# RHTO_00673 (Glutamine synthetase), Rhodotorula toruloides

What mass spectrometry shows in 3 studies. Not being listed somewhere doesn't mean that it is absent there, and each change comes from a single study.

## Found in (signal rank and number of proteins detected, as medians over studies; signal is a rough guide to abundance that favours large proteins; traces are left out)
- cultured cells; no. 440 of 2800 (3 studies, 85 to 460)

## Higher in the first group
- Rhodotorula toruloides cells grown on xylose in batch bioreactors; 120 h stationary phase vs 48 h exponential phase: 2.3-fold (n=3)
- Rhodotorula toruloides cells grown on xylose in batch bioreactors; 168 h late stationary phase vs 48 h exponential phase: 2.4-fold (n=3)